Title: Rattus norvegicus Itga3 (Integrin alpha-3)

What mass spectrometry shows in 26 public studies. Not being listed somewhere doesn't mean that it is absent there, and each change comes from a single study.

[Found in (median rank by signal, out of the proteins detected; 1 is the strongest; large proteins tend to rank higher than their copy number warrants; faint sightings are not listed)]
• lung	no. 500 of 7600 (2 studies, 490 to 500)
• glomerulus	no. 500 of 6200 (1 study)
• Sertoli cells	no. 530 of 4400 (1 study)
• astrocytes	no. 670 of 2200 (2 studies, 390 to 940)
• PC12 cells	no. 1000 of 3600 (1 study)
• cultured neuronal cells	no. 1500 of 6300 (1 study)
• bone marrow mesenchymal stromal cells	no. 1700 of 7300 (1 study)
• submandibular gland	no. 1500 of 4700 (1 study)
• cardiomyocytes	no. 1600 of 5500 (1 study)
• kidney tubules	no. 1800 of 5900 (1 study)
• neurointermediate lobe of pituitary	no. 2000 of 7400 (2 studies, 1800 to 2200)
• INS-1E cells	no. 2400 of 10000 (1 study)
• kidney	no. 2200 of 7300 (3 studies, 1400 to 2800)
• INS-1 cells	no. 2200 of 5000 (1 study)
• atrial cardiomyocytes	no. 2500 of 4400 (1 study)
• prostate	no. 2600 of 3900 (1 study)
• spermatids	no. 2800 of 4200 (1 study)
• heart primordium	no. 3800 of 7200 (1 study)
• spinal cord	no. 4400 of 6700 (2 studies, 4100 to 4700)
• heart	no. 4500 of 6700 (1 study)
• primitive heart tube	no. 4700 of 7100 (1 study)

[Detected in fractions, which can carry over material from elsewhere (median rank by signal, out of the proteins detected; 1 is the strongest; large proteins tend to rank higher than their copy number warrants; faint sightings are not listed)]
• L6 myoblasts, membranes	no. 250 of 6200 (1 study)
• cultured neuronal cells, culture medium	no. 700 of 2900 (1 study)
• INS-1E cells, nucleus	no. 1700 of 9300 (1 study)
• INS-1E cells, membranes	no. 2400 of 9300 (1 study)

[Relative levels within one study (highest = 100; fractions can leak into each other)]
• lung 100, kidney 34
• angiotumoroids 100, tumor cell spheroids 44, microvascular fragment spheroids 34
• fractions of INS-1E cells: nucleus 100, whole 56, membranes 48, cytoplasm 6

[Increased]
• angiotumoroid (tumor cells plus microvascular fragments) vs tumor cell spheroid, in angiotumoroids of primary rat breast tumor cells co-cultured with adipose-derived microvascular fragments in low-attachment culture vs spheroids of primary rat breast tumor cells grown in low-attachment culture: 2.1x (n=4)
• angiotumoroid (tumor cells plus microvascular fragments) vs microvascular fragment spheroid, in angiotumoroids of primary rat breast tumor cells co-cultured with adipose-derived microvascular fragments in low-attachment culture vs spheroids of rat adipose-derived microvascular fragments grown in low-attachment culture: 3x (n=4)

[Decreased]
• thapsigargin 200 nM (24 h) vs untreated, in rat INS-1E insulinoma cells: 1.3x (n=2)
• 3 days of differentiation vs undifferentiated myoblasts, in membrane-enriched fraction of rat L6 myoblast cell line differentiated into myotubes: 1.8x (n=3)
• 7-day myotubes vs undifferentiated myoblasts, in membrane-enriched fraction of rat L6 myoblast cell line differentiated into myotubes: 2.2x (n=3)

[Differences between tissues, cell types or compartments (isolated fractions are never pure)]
• C6 glioma cells vs astrocytes, in Rattus norvegicus: 1.7x lower (n=11)
• cytoplasm vs total lysate, in Rattus norvegicus INS-1E cells: 13x lower (n=3)
• nucleus vs total lysate, in Rattus norvegicus INS-1E cells: 1.7x higher (n=3)
• tubules vs glomeruli, after ex vivo perifusion, in Rattus norvegicus: 7.6x lower (n=3)
• lung vs kidney, in Rattus norvegicus: 2.7x higher (n=4)
• testis vs kidney, in Rattus norvegicus: quantified only in kidney (n=4)